Homo sapiens MANEAL, Glycoprotein endo-alpha-1,2-mannosidase-like protein

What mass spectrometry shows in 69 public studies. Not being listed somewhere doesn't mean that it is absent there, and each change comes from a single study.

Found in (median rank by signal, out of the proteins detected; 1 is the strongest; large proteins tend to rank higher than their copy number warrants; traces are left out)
- COR-L24 cells [rank 1400 of 8500 (1 study)]
- cerebrospinal fluid [rank 760 of 1300 (4 studies, 630 to 1100)]
- Merkel cell carcinoma xenograft tumor (Homo sapiens with Mus musculus) [rank 2200 of 11000 (1 study)]
- blastocyst [rank 2000 of 5800 (1 study)]
- mammary xenograft tumor (Homo sapiens with Mus musculus) [rank 3100 of 8100 (1 study)]
- TT cells [rank 3500 of 8100 (1 study)]
- 143B cells [rank 2800 of 4500 (1 study)]
- VCaP cells [rank 3600 of 7100 (1 study)]
- D283 Med cells [rank 4400 of 9600 (1 study)]
- SK-N-BE(2) cells [rank 3400 of 5600 (1 study)]
- iPSC-derived neurons [rank 4000 of 7500 (2 studies, 3300 to 4700)]
- differentiated neural progenitor cells [rank 3600 of 5900 (1 study)]
- SK-N-BE(2) cells (Homo sapiens with Human alphaherpesvirus 3) [rank 3500 of 5600 (1 study)]
- pancreatic islets [rank 3900 of 6900 (1 study)]
- neurons [rank 3700 of 5800 (1 study)]
- PC-3 cells [rank 4100 of 7000 (2 studies, 3000 to 5200)]
- SNU-C5 cells (Homo sapiens with Escherichia coli) [rank 4700 of 9100 (1 study)]
- SNU-C5 cells [rank 4500 of 8000 (1 study)]
- double-positive cells [rank 3900 of 5800 (1 study)]
- HEK293T cells [rank 4400 of 7000 (3 studies, 4300 to 4900)]
- iPSC-derived neural cells [rank 4800 of 8300 (1 study)]
- SH-SY5Y cells [rank 5100 of 8700 (3 studies, 3800 to 5400)]
- MCF7 cells [rank 4900 of 8000 (4 studies, 3900 to 5800)]
- cancer cell lines [rank 4500 of 6600 (1 study)]
- HepG2 cells [rank 5100 of 8200 (1 study)]
- induced neurons [rank 5300 of 8700 (2 studies, 4000 to 6500)]
- NCI-H660 cells [rank 5500 of 9500 (1 study)]
- HEK293 cells [rank 4900 of 7100 (3 studies, 4200 to 5000)]
- Mast97 cells [rank 5700 of 8700 (1 study)]
- MAST109 cells [rank 5900 of 8700 (1 study)]
- A549 cells (Homo sapiens with Influenza A virus) [rank 5900 of 8600 (1 study)]
- MDA-MB-468 cells [rank 6700 of 11000 (1 study)]
- T-REx-293 cells [rank 6100 of 8900 (1 study)]

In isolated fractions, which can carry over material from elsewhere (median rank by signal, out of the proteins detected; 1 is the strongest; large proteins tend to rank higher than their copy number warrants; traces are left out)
- PANC-1 cells, culture medium [rank 350 of 1200 (1 study)]
- HEK293 cells, culture medium [rank 460 of 1900 (2 studies, 250 to 670)]
- NBL-S cells, plasma membrane [rank 1100 of 4800 (1 study)]
- IMR-5 cells, plasma membrane [rank 1100 of 4500 (1 study)]

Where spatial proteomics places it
- golgi apparatus [Flp-In 293 cells, HEK293 cells]
- Golgi apparatus, including endosome and lysosome [MCF7 cells, NCI-H322 cells]

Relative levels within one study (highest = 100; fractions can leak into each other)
- pleura cancer cell lines 100, soft tissue cancer cell lines 72, breast cancer cell lines 58, prostate cancer cell lines 57, down to kidney cancer cell lines 16
- MCF7 cells 100, HCC1937 cells 90, HCC1569 cells 58, HCC1187 cells 52, down to SK-BR-3 cells 27
- BT-20 cells 100, MCF7 cells 87, HCC1419 cells 86, T47D cells 61, down to HCC1143 cells 47
- HCC2157 cells 100, MDA-MB-453 cells 93, MDA-MB-468 cells 92, HCC1937 cells 73, down to BT-549 cells 42
- COR-L24 cells 100, TT cells 27, KYSE-270 cells 1
- fractions of HEK293T cells: REEP5-positive ER membrane vesicles 100, microsomes 28, whole 9

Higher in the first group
- 10-week cortical organoids differentiated from human induced pluripotent stem cells vs human induced pluripotent stem cells (UCLiOO017-A-1 line) | cortical organoids (IDMA medium) vs undifferentiated iPSCs | quantified only in IDMA organoid (n=3)
- human GSC456 glioblastoma stem cells | YRDC knockdown vs control knockdown, both in high threonine medium | 1.5× (n=4)
- human HEK293T cells | chronic heat stress 39 °C for 4 days vs 37 °C, wild type | 3.2× (n=3)
- human HMC3 microglial cells | Torin2 (24 h) vs DMSO | 2.1× (n=3)
- H9 human embryonic stem cells differentiating into induced neurons by NGN2 induction | day 4 vs day 0 of neuronal differentiation | 1.5× (n=2)
- H9 human embryonic stem cells differentiating into induced neurons by NGN2 induction | day 6 vs day 0 of neuronal differentiation | 2.5× (n=2)
- H9 human embryonic stem cells differentiating into induced neurons by NGN2 induction | day 8 vs day 0 of neuronal differentiation | 4.2× (n=2)
- H9 human embryonic stem cells differentiating into induced neurons by NGN2 induction | day 10 vs day 0 of neuronal differentiation | 4.8× (n=2)
- H9 human embryonic stem cells differentiating into induced neurons by NGN2 induction | day 12 vs day 0 of neuronal differentiation | 4.9× (n=2)
- human iPSC-derived cells carrying doxycycline-inducible NGN2, cultured feeder-free | day 7 of neuronal induction vs undifferentiated iPSCs | quantified only in Day 7 neurons (n=3)
- human iPSC-derived cells carrying doxycycline-inducible NGN2, cultured feeder-free | day 14 of neuronal induction vs undifferentiated iPSCs | quantified only in Day 14 neurons (n=3)
- human KOLF2.1J iPSCs differentiated into neurons in culture | day 7 of neuronal differentiation vs undifferentiated iPSCs | 2.6× (n=5)
- human KOLF2.1J iPSCs differentiated into neurons in culture | day 10 of neuronal differentiation vs undifferentiated iPSCs | 2.1× (n=5)
- human KOLF2.1J iPSCs differentiated into neurons in culture | day 14 of neuronal differentiation vs undifferentiated iPSCs | 2.2× (n=5)
- human KOLF2.1J iPSCs differentiated into neurons in culture | day 21 of neuronal differentiation vs undifferentiated iPSCs | 2.7× (n=5)
- human KOLF2.1J iPSCs differentiated into neurons in culture | day 28 of neuronal differentiation vs undifferentiated iPSCs | 2.2× (n=5)
- human LNCaP cells grown in charcoal-stripped serum medium | 10 nM R1881 vs ethanol vehicle | 1.9× (n=3)
- human LNCaP cells | compound T (48 h) vs DMSO | 1.6× (n=3)
- early-stage non-small cell lung cancer tumours | large cell neuroendocrine carcinoma vs adenocarcinoma | 1.8× (n=10)
- human PaTu-8902 pancreatic cancer cells | 500 nM brequinar (7 days) vs DMSO | 1.4× (n=3)
- human PaTu-8902 pancreatic cancer cells | 5 uM brequinar (7 days) vs DMSO | 1.4× (n=3)
- human SH-SY5Y neuroblastoma cells | differentiated vs undifferentiated, wild type | 5.6× (n=3)

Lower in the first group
- differentiated polarized monolayers of human ARPE-19 cells | LPS (24 h) vs untreated | 1.3× (n=3)
- human HEK293 wild-type cells | hypoxia (1% O2, 1 week) vs normoxia (21% O2) | 2.4× (n=3)
- human MCF7 breast cancer cells | tamoxifen-resistant (TAMR) vs parental, both serum-starved and unstimulated | 1.6× (n=3)
- human MP41 uveal melanoma cells expressing Cas9 with a doxycycline-inducible CDS2 sgRNA | doxycycline-induced CDS2 knockout vs DMSO vehicle | 1.5× (n=3)
- human NCI-H1944 lung adenocarcinoma cells | IFN-γ (48 h) vs no IFN-γ, both with negative control siRNA | 1.4× (n=3)
- human OMM2.5 uveal melanoma cells expressing Cas9 with a doxycycline-inducible CDS2 sgRNA | doxycycline-induced CDS2 knockout vs DMSO vehicle | 3.1× (n=3)
- human PC3 cells | compound T (48 h) vs DMSO | 2.2× (n=3)
- human RPE1 cells arrested in G1 with palbociclib | palbociclib alone (enlarged) vs palbociclib plus Torin1 for 6 days | 1.4× (n=3)

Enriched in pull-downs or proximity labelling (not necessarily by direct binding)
- anti-FLAG pull-downs from human Flp-In T-REx HEK293 cells inducibly expressing V5-FLAG-tagged GCase or empty vector | wild-type GCase pull-down vs empty vector control | 35× (n=2)
- anti-FLAG pull-downs from human Flp-In T-REx HEK293 cells inducibly expressing V5-FLAG-tagged GCase or empty vector | E326K GCase pull-down vs empty vector control | 31× (n=2)
- anti-FLAG pull-downs from human Flp-In T-REx HEK293 cells inducibly expressing V5-FLAG-tagged GCase or empty vector | L444P GCase pull-down vs empty vector control | 31× (n=2)

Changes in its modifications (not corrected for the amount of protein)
- S83 phosphorylation (Q5VSG8): human RPE-1 retinal pigment epithelial cells | kinase-dead DYRK1A(K188R)-SFB vs wild-type DYRK1A-SFB overexpression | 1.5× higher (n=4)